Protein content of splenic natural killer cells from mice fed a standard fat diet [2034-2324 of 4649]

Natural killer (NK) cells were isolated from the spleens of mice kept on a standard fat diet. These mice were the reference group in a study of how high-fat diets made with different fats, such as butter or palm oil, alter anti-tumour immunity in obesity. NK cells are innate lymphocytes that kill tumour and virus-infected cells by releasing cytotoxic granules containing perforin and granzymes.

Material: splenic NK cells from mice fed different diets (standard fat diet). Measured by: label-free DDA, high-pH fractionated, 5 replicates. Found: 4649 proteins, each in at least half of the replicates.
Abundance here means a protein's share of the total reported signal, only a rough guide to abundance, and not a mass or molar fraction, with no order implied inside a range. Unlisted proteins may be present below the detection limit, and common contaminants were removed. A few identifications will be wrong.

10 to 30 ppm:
- Aacs Acetoacetyl-CoA synthetase [Q9D2R0]
- Abcb1a ATP-dependent translocase ABCB1 [P21447]
- Abraxas1 BRCA1-A complex subunit Abraxas 1 [Q8BPZ8]
- Abraxas2 BRISC complex subunit Abraxas 2 [Q3TCJ1]
- Acss1 Acetyl-coenzyme A synthetase 2-like, mitochondrial [Q99NB1]
- Adissp Adipose-secreted signaling protein [Q9D1K7]
- Adss1 Adenylosuccinate synthetase isozyme 1 [P28650]
- Agap2 Arf-GAP with GTPase, ANK repeat and PH domain-containing protein 2 [Q3UHD9]
- Aimp2 Aminoacyl tRNA synthase complex-interacting multifunctional protein 2 [Q8R010]
- Alb Albumin [P07724]
- Alg5 Dolichyl-phosphate beta-glucosyltransferase [Q9DB25]
- Ankrd17 Ankyrin repeat domain-containing protein 17 [Q99NH0]
- Ap3s1 AP-3 complex subunit sigma-1 [Q9DCR2]
- Apobec3 DNA dC->dU-editing enzyme APOBEC-3 [Q99J72]
- Appl1 DCC-interacting protein 13-alpha [Q8K3H0]
- Araf Serine/threonine-protein kinase A-Raf [P04627]
- Arl3 ADP-ribosylation factor-like protein 3 [Q9WUL7]
- Ate1 Arginyl-tRNA--protein transferase 1 [Q9Z2A5]
- Atg7 Ubiquitin-like modifier-activating enzyme ATG7 [Q9D906]
- Atp5f1e ATP synthase F(1) complex subunit epsilon, mitochondrial [P56382]
- Atp5mg ATP synthase F(0) complex subunit g, mitochondrial [Q9CPQ8]
- Aup1 Lipid droplet-regulating VLDL assembly factor AUP1 [P70295]
- Avil Advillin [O88398]
- Basp1 Brain acid soluble protein 1 [Q91XV3]
- Bod1l Biorientation of chromosomes in cell division protein 1-like 1 [E9Q6J5]
- Brix1 Ribosome biogenesis protein BRX1 homolog [Q9DCA5]
- Bysl Bystin [O54825]
- Carm1 Histone-arginine methyltransferase CARM1 [Q9WVG6]
- Casp6 Caspase-6 [O08738]
- Cblb E3 ubiquitin-protein ligase CBL-B [Q3TTA7]
- Ccdc124 Coiled-coil domain-containing protein 124 [Q9D8X2]
- Cd2 T-cell surface antigen CD2 [P08920]
- Cdk5rap3 CDK5 regulatory subunit-associated protein 3 [Q99LM2]
- Cenpv Centromere protein V [Q9CXS4]
- Cfdp1 Craniofacial development protein 1 [O88271]
- Chd8 Chromodomain-helicase-DNA-binding protein 8 [Q09XV5]
- Chmp5 Charged multivesicular body protein 5 [Q9D7S9]
- Cisd2 CDGSH iron-sulfur domain-containing protein 2 [Q9CQB5]
- Clasp2 CLIP-associating protein 2 [Q8BRT1]
- Clip2 CAP-Gly domain-containing linker protein 2 [Q9Z0H8]
- Clpp ATP-dependent Clp protease proteolytic subunit, mitochondrial [O88696]
- Clpx ATP-dependent clpX-like chaperone, mitochondrial [Q9JHS4]
- Clta Clathrin light chain A [O08585]
- Cltb Clathrin light chain B [Q6IRU5]
- Cmpk2 UMP-CMP kinase 2, mitochondrial [Q3U5Q7]
- Cnpy2 Protein canopy homolog 2 [Q9QXT0]
- Cog7 Conserved oligomeric Golgi complex subunit 7 [Q3UM29]
- Copz1 Coatomer subunit zeta-1 [P61924]
- Cox6c Cytochrome c oxidase subunit 6C [Q9CPQ1]
- Cpox Oxygen-dependent coproporphyrinogen-III oxidase, mitochondrial [P36552]
- Cr1l Complement component receptor 1-like protein [Q64735]
- Creld2 Protein disulfide isomerase Creld2 [Q9CYA0]
- Cryzl1 Quinone oxidoreductase-like protein 1 [Q921W4]
- Cstf1 Cleavage stimulation factor subunit 1 [Q99LC2]
- Ctps1 CTP synthase 1 [P70698]
- Dcp1a mRNA-decapping enzyme 1A [Q91YD3]
- Dgkz Diacylglycerol kinase zeta [Q80UP3]
- Dhfr Dihydrofolate reductase [P00375]
- Dhrs1 Dehydrogenase/reductase SDR family member 1 [Q99L04]
- Dhrs4 Dehydrogenase/reductase SDR family member 4 [Q99LB2]
- Dhx29 ATP-dependent RNA helicase DHX29 [Q6PGC1]
- Dis3l2 DIS3-like exonuclease 2 [Q8CI75]
- Dr1 Protein Dr1 [Q91WV0]
- Ebna1bp2 Probable rRNA-processing protein EBP2 [Q9D903]
- Ebp 3-beta-hydroxysteroid-Delta(8),Delta(7)-isomerase [P70245]
- Eed Polycomb protein EED [Q921E6]
- Elac2 Zinc phosphodiesterase ELAC protein 2 [Q80Y81]
- Elf1 ETS-related transcription factor Elf-1 [Q60775]
- Emc7 Endoplasmic reticulum membrane protein complex subunit 7 [Q9EP72]
- Emg1 Ribosomal RNA small subunit methyltransferase NEP1 [O35130]
- Entpd1 Ectonucleoside triphosphate diphosphohydrolase 1 [P55772]
- Eomes Eomesodermin homolog [O54839]
- Ep400 E1A-binding protein p400 [Q8CHI8]
- Erlin2 Erlin-2 [Q8BFZ9]
- Exoc1 Exocyst complex component 1 [Q8R3S6]
- Exoc3 Exocyst complex component 3 [Q6KAR6]
- Exoc5 Exocyst complex component 5 [Q3TPX4]
- Exoc7 Exocyst complex component 7 [O35250]
- Exosc2 Exosome complex component RRP4 [Q8VBV3]
- Exosc3 Exosome complex component RRP40 [Q7TQK4]
- Exosc4 Exosome complex component RRP41 [Q921I9]
- Fam3c Protein FAM3C [Q91VU0]
- Foxk1 Forkhead box protein K1 [P42128]
- Fut8 Alpha-(1,6)-fucosyltransferase [Q9WTS2]
- Gabarap Gamma-aminobutyric acid receptor-associated protein [Q9DCD6]
- Galnt2 Polypeptide N-acetylgalactosaminyltransferase 2 [Q6PB93]
- Galnt7 N-acetylgalactosaminyltransferase 7 [Q80VA0]
- Gga1 ADP-ribosylation factor-binding protein GGA1 [Q8R0H9]
- Gigyf2 GRB10-interacting GYF protein 2 [Q6Y7W8]
- Gna13 Guanine nucleotide-binding protein subunit alpha-13 [P27601]
- Gnai3 Guanine nucleotide-binding protein G(i) subunit alpha-3 [Q9DC51]
- Gnb2 Guanine nucleotide-binding protein G(I)/G(S)/G(T) subunit beta-2 [P62880]
- Gne Bifunctional UDP-N-acetylglucosamine 2-epimerase/N-acetylmannosamine kinase [Q91WG8]
- Gnl3 Guanine nucleotide-binding protein-like 3 [Q8CI11]
- Gnpda2 Glucosamine-6-phosphate deaminase 2 [Q9CRC9]
- Golga2 Golgin subfamily A member 2 [Q921M4]
- Gphn Gephyrin [Q8BUV3]
- Gpkow G-patch domain and KOW motifs-containing protein [Q56A08]
- Grhpr Glyoxylate reductase/hydroxypyruvate reductase [Q91Z53]
- Hacd3 Very-long-chain (3R)-3-hydroxyacyl-CoA dehydratase 3 [Q8K2C9]
- Helb DNA helicase B [Q6NVF4]
- Hexa Beta-hexosaminidase subunit alpha [P29416]
- Hexim1 Protein HEXIM1 [Q8R409]
- Hmgcl Hydroxymethylglutaryl-CoA lyase, mitochondrial [P38060]
- Hmox2 Heme oxygenase 2 [O70252]
- Hsd17b11 Estradiol 17-beta-dehydrogenase 11 [Q9EQ06]
- Hspa4l Heat shock 70 kDa protein 4L [P48722]
- Htra2 Serine protease HTRA2, mitochondrial [Q9JIY5]
- Ifi35 Interferon-induced 35 kDa protein homolog [Q9D8C4]
- Ifng Interferon gamma [P01580]
- Ift122 Intraflagellar transport protein 122 homolog [Q6NWV3]
- Ikbkb Inhibitor of nuclear factor kappa-B kinase subunit beta [O88351]
- Il12rb1 Interleukin-12 receptor subunit beta-1 [Q60837]
- Il18r1 Interleukin-18 receptor 1 [Q61098]
- Il2rg Cytokine receptor common subunit gamma [P34902]
- IntS13 Integrator complex subunit 13 [Q8QZV7]
- Ints7 Integrator complex subunit 7 [Q7TQK1]
- Ipcef1 Interactor protein for cytohesin exchange factors 1 [Q5DU31]
- Irf2bpl Probable E3 ubiquitin-protein ligase IRF2BPL [Q8K3X4]
- Itgb7 Integrin beta-7 [P26011]
- Itpr2 Inositol 1,4,5-trisphosphate-gated calcium channel ITPR2 [Q9Z329]
- Jund Transcription factor JunD [P15066]
- Kdm2a Lysine-specific demethylase 2A [P59997]
- Kdm3b Lysine-specific demethylase 3B [Q6ZPY7]
- Klrk1 NKG2-D type II integral membrane protein [O54709]
- Krt7 Keratin, type II cytoskeletal 7 [Q9DCV7]
- Lactb Serine beta-lactamase-like protein LACTB, mitochondrial [Q9EP89]
- Lamtor1 Ragulator complex protein LAMTOR1 [Q9CQ22]
- Lamtor3 Ragulator complex protein LAMTOR3 [O88653]
- Leo1 RNA polymerase-associated protein LEO1 [Q5XJE5]
- Lgals3bp Galectin-3-binding protein [Q07797]
- Lpp Lipoma-preferred partner homolog [Q8BFW7]
- Lrch3 DISP complex protein LRCH3 [Q8BVU0]
- Lxn Latexin [P70202]
- Mad1l1 Mitotic spindle assembly checkpoint protein MAD1 [Q9WTX8]
- Map1s Microtubule-associated protein 1S [Q8C052]
- Map2k4 Dual specificity mitogen-activated protein kinase kinase 4 [P47809]
- Mdc1 Mediator of DNA damage checkpoint protein 1 [Q5PSV9]
- Memo1 Protein MEMO1 [Q91VH6]
- Mettl3 N(6)-adenosine-methyltransferase catalytic subunit METTL3 [Q8C3P7]
- Mien1 Migration and invasion enhancer 1 [Q9CQ86]
- Mob2 MOB kinase activator 2 [Q8VI63]
- Mpdu1 Mannose-P-dolichol utilization defect 1 protein [Q9R0Q9]
- Mpst 3-mercaptopyruvate sulfurtransferase [Q99J99]
- Mtif2 Translation initiation factor IF-2, mitochondrial [Q91YJ5]
- Mtmr1 Phosphatidylinositol-3-phosphate phosphatase MTMR1 [Q9Z2C4]
- Nagk N-acetyl-D-glucosamine kinase [Q9QZ08]
- Nat2 Arylamine N-acetyltransferase 2 [P50295]
- Naxd ATP-dependent (S)-NAD(P)H-hydrate dehydratase [Q9CZ42]
- Ndufb3 NADH dehydrogenase [ubiquinone] 1 beta subcomplex subunit 3 [Q9CQZ6]
- Nek7 Serine/threonine-protein kinase Nek7 [Q9ES74]
- Nelfa Negative elongation factor A [Q8BG30]
- Nemf Ribosome quality control complex subunit NEMF [Q8CCP0]
- Nfatc2 Nuclear factor of activated T-cells, cytoplasmic 2 [Q60591]
- Nfs1 Cysteine desulfurase [Q9Z1J3]
- Nipsnap2 Protein NipSnap homolog 2 [O55126]
- Nme7 Nucleoside diphosphate kinase homolog 7 [Q9QXL8]
- Nosip Nitric oxide synthase-interacting protein [Q9D6T0]
- Npc1 NPC intracellular cholesterol transporter 1 [O35604]
- Nsdhl Sterol-4-alpha-carboxylate 3-dehydrogenase, decarboxylating [Q9R1J0]
- Nt5c2 Cytosolic purine 5'-nucleotidase [Q3V1L4]
- Nt5c3b 7-methylguanosine phosphate-specific 5'-nucleotidase [Q3UFY7]
- Nudcd1 NudC domain-containing protein 1 [Q6PIP5]
- Nup35 Nucleoporin NUP35 [Q8R4R6]
- Nup85 Nuclear pore complex protein Nup85 [Q8R480]
- Oga Protein O-GlcNAcase [Q9EQQ9]
- Otud4 OTU domain-containing protein 4 [B2RRE7]
- Oxsm 3-oxoacyl-[acyl-carrier-protein] synthase, mitochondrial [Q9D404]
- Parp14 Protein mono-ADP-ribosyltransferase PARP14 [Q2EMV9]
- Parvg Gamma-parvin [Q9ERD8]
- Pcyt2 Ethanolamine-phosphate cytidylyltransferase [Q922E4]
- Pdp1 [Pyruvate dehydrogenase [acetyl-transferring]]-phosphatase 1, mitochondrial [Q3UV70]
- Pdxk Pyridoxal kinase [Q8K183]
- Pgp Glycerol-3-phosphate phosphatase [Q8CHP8]
- Phf6 PHD finger protein 6 [Q9D4J7]
- Phf8 Histone lysine demethylase PHF8 [Q80TJ7]
- Phip PH-interacting protein [Q8VDD9]
- Phpt1 14 kDa phosphohistidine phosphatase [Q9DAK9]
- Phrf1 PHD and RING finger domain-containing protein 1 [A6H619]
- Pigs GPI-anchor transamidase component PIGS [Q6PD26]
- Pik3r4 Phosphoinositide 3-kinase regulatory subunit 4 [Q8VD65]
- Pin1 Peptidyl-prolyl cis-trans isomerase NIMA-interacting 1 [Q9QUR7]
- Pip4k2a Phosphatidylinositol 5-phosphate 4-kinase type-2 alpha [O70172]
- Plscr1 Phospholipid scramblase 1 [Q9JJ00]
- Pnpt1 Polyribonucleotide nucleotidyltransferase 1, mitochondrial [Q8K1R3]
- Pole3 DNA polymerase epsilon subunit 3 [Q9JKP7]
- Polr2g DNA-directed RNA polymerase II subunit RPB7 [P62488]
- Ppil1 Peptidyl-prolyl cis-trans isomerase-like 1 [Q9D0W5]
- Ppm1f Protein phosphatase 1F [Q8CGA0]
- Ppp1cc Serine/threonine-protein phosphatase PP1-gamma catalytic subunit [P63087]
- Ppp1r10 Serine/threonine-protein phosphatase 1 regulatory subunit 10 [Q80W00]
- Ppp1r12c Protein phosphatase 1 regulatory subunit 12C [Q3UMT1]
- Ppt1 Palmitoyl-protein thioesterase 1 [O88531]
- Prcp Lysosomal Pro-X carboxypeptidase [Q7TMR0]
- Prdx4 Peroxiredoxin-4 [O08807]
- Prmt3 Protein arginine N-methyltransferase 3 [Q922H1]
- Prorsd1 Prolyl-tRNA synthetase associated domain-containing protein 1 [Q9D820]
- Prps2 Ribose-phosphate pyrophosphokinase 2 [Q9CS42]
- Prune1 Exopolyphosphatase PRUNE1 [Q8BIW1]
- Psme3ip1 PSME3-interacting protein [Q91WE2]
- Ptgr3 Prostaglandin reductase-3 [Q8BGC4]
- Pum3 Pumilio homolog 3 [Q8BKS9]
- Pym1 Partner of Y14 and mago [Q8CHP5]
- Q3TQI7 Splicing factor C9orf78 homolog
- Rab3gap1 Rab3 GTPase-activating protein catalytic subunit [Q80UJ7]
- Rabgap1l Rab GTPase-activating protein 1-like [A6H6A9]
- Rad50 DNA repair protein RAD50 [P70388]
- Ralgapb Ral GTPase-activating protein subunit beta [Q8BQZ4]
- Rasgrp2 RAS guanyl-releasing protein 2 [Q9QUG9]
- Rbx1 E3 ubiquitin-protein ligase RBX1 [P62878]
- Rel Proto-oncogene c-Rel [P15307]
- Rfc2 Replication factor C subunit 2 [Q9WUK4]
- Rftn1 Raftlin [Q6A0D4]
- Rfx1 MHC class II regulatory factor RFX1 [P48377]
- Riox2 Ribosomal oxygenase 2 [Q8CD15]
- Rnf2 E3 ubiquitin-protein ligase RING2 [Q9CQJ4]
- Rpap3 RNA polymerase II-associated protein 3 [Q9D706]
- Rraga/Rragb Ras-related GTP-binding protein A [Q80X95]
- Rrp12 RRP12-like protein [Q6P5B0]
- Rwdd1 RWD domain-containing protein 1 [Q9CQK7]
- S100a4 Protein S100-A4 [P07091]
- Scaf8 SR-related and CTD-associated factor 8 [Q6DID3]
- Scyl1 N-terminal kinase-like protein [Q9EQC5]
- Sec13 Protein SEC13 homolog [Q9D1M0]
- Seh1l Nucleoporin SEH1 [Q8R2U0]
- Serf2 Small EDRK-rich factor 2 [P84102]
- Sf3b5 Splicing factor 3B subunit 5 [Q923D4]
- Sfr1 Swi5-dependent recombination DNA repair protein 1 homolog [Q8BP27]
- Sh2d2a SH2 domain-containing protein 2A [Q9QXK9]
- Sh3bgrl Adapter Sh3bgrl [Q9JJU8]
- Slc25a1 Tricarboxylate transport protein, mitochondrial [Q8JZU2]
- Slc2a1 Solute carrier family 2, facilitated glucose transporter member 1 [P17809]
- Slc38a1 Sodium-coupled neutral amino acid symporter 1 [Q8K2P7]
- Slc38a2 Sodium-coupled neutral amino acid symporter 2 [Q8CFE6]
- Smad3 Mothers against decapentaplegic homolog 3 [Q8BUN5]
- Smarca2 SWI/SNF-related matrix-associated actin-dependent regulator of chromatin subfamily A member 2 [Q6DIC0]
- Smc5 Structural maintenance of chromosomes protein 5 [Q8CG46]
- Snf8 Vacuolar-sorting protein SNF8 [Q9CZ28]
- Snrpb2 U2 small nuclear ribonucleoprotein B'' [Q9CQI7]
- Srbd1 S1 RNA-binding domain-containing protein 1 [Q497V5]
- Srp9 Signal recognition particle 9 kDa protein [P49962]
- Srpk1 SRSF protein kinase 1 [O70551]
- Stt3b Dolichyl-diphosphooligosaccharide--protein glycosyltransferase subunit STT3B [Q3TDQ1]
- Syne2 Nesprin-2 [Q6ZWQ0]
- Synrg Synergin gamma [Q5SV85]
- Taf1 Transcription initiation factor TFIID subunit 1 [Q80UV9]
- Tapbpl Tapasin-related protein [Q8VD31]
- Tbc1d1 TBC1 domain family member 1 [Q60949]
- Tbl2 Transducin beta-like protein 2 [Q9R099]
- Tbl3 Transducin beta-like protein 3 [Q8C4J7]
- Tfam Transcription factor A, mitochondrial [P40630]
- Tfip11 Tuftelin-interacting protein 11 [Q9ERA6]
- Tgtp1/Tgtp2 T-cell-specific guanine nucleotide triphosphate-binding protein 1 [Q62293]
- Thumpd3 tRNA (guanine(6)-N(2))-methyltransferase THUMP3 [P97770]
- Timm50 Mitochondrial import inner membrane translocase subunit TIM50 [Q9D880]
- Tm9sf4 Transmembrane 9 superfamily member 4 [Q8BH24]
- Tmco1 Calcium load-activated calcium channel [Q921L3]
- Tmed4 Transmembrane emp24 domain-containing protein 4 [Q8R1V4]
- Tmed5 Transmembrane emp24 domain-containing protein 5 [Q9CXE7]
- Trim25 E3 ubiquitin/ISG15 ligase TRIM25 [Q61510]
- Trim33 E3 ubiquitin-protein ligase TRIM33 [Q99PP7]
- Trmt6 tRNA (adenine(58)-N(1))-methyltransferase non-catalytic subunit TRM6 [Q8CE96]
- Trrap Transformation/transcription domain-associated protein [Q80YV3]
- Tut4 Terminal uridylyltransferase 4 [B2RX14]
- Txk Tyrosine-protein kinase TXK [P42682]
- Txlna Alpha-taxilin [Q6PAM1]
- Txndc12 Thioredoxin domain-containing protein 12 [Q9CQU0]
- Txnrd2 Thioredoxin reductase 2, mitochondrial [Q9JLT4]
- Uap1l1 UDP-N-acetylhexosamine pyrophosphorylase-like protein 1 [Q3TW96]
- Uba5 Ubiquitin-like modifier-activating enzyme 5 [Q8VE47]
- Ube2d2 Ubiquitin-conjugating enzyme E2 D2 [P62838]
- Ube2g1 Ubiquitin-conjugating enzyme E2 G1 [P62254]
- Ube2q1 Ubiquitin-conjugating enzyme E2 Q1 [Q7TSS2]
- Ubqln1 Ubiquilin-1 [Q8R317]
- Ubxn7 UBX domain-containing protein 7 [Q6P5G6]
- Uckl1 Uridine-cytidine kinase-like 1 [Q91YL3]
- Usp19 Ubiquitin carboxyl-terminal hydrolase 19 [Q3UJD6]
- Usp3 Ubiquitin carboxyl-terminal hydrolase 3 [Q91W36]
- Usp48 Ubiquitin carboxyl-terminal hydrolase 48 [Q3V0C5]
- Utp18 U3 small nucleolar RNA-associated protein 18 homolog [Q5SSI6]
- Vamp3 Vesicle-associated membrane protein 3 [P63024]
- Vat1 Synaptic vesicle membrane protein VAT-1 homolog [Q62465]
- Vps11 Vacuolar protein sorting-associated protein 11 homolog [Q91W86]
- Vps16 Vacuolar protein sorting-associated protein 16 homolog [Q920Q4]
- Vps35l VPS35 endosomal protein-sorting factor-like [Q8BWQ6]
- Wdr26 WD repeat-containing protein 26 [Q8C6G8]
- Wdr3 WD repeat-containing protein 3 [Q8BHB4]
- Zmat2 Zinc finger matrin-type protein 2 [Q9CPW7]
- Znf148 Zinc finger protein 148 [Q61624]
- Znf622 Cytoplasmic 60S subunit biogenesis factor ZNF622 [Q91VY9]
- Znf800 Zinc finger protein 800 [Q0VEE6]